## EDF1, Endothelial differentiation related factor 1, Sus scrofa

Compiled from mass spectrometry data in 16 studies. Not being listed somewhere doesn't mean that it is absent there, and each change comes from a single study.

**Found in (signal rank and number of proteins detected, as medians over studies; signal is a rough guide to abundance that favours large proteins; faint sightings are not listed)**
pancreas | #630 of 6500 (2 studies, 410 to 860)
duodenum | #510 of 3500 (1 study)
skeletal muscle | #260 of 780 (1 study)
ileum | #670 of 3300 (1 study)
jejunum | #690 of 3500 (1 study)
cecum | #810 of 3500 (1 study)
fermented sausage (Sus scrofa with Lactococcus lactis) | #760 of 1900 (1 study)
liver | #1400 of 5600 (1 study)
stomach pylorus | #1000 of 3000 (1 study)
pancreatic ductal organoids | #1700 of 8300 (1 study)
distal colon | #1200 of 3200 (1 study)
lung | #1600 of 4600 (1 study)
skeletal muscle | #1300 of 3000 (1 study)
lung | #1900 of 6100 (1 study)
longissimus dorsi muscle | #1900 of 5100 (1 study)
peripheral blood mononuclear cells | #1600 of 2800 (1 study)
caudate nucleus | #2100 of 5100 (1 study)
anterior pituitary cells | #2400 of 6400 (1 study)
proximal colon | #1900 of 3500 (1 study)
cerebral cortex | #2300 of 4600 (1 study)
endometrium | #2400 of 5100 (1 study)
pituitary gland | #3900 of 6400 (1 study)

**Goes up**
6 months vs 0 months old, large-body Lijiang pigs, in longissimus dorsi muscle of large-body Lijiang pigs: 4.8× (n=3)
6 months vs 0 months old, small-body Lijiang pigs, in longissimus dorsi muscle of small-body Lijiang pigs: 4.3× (n=3)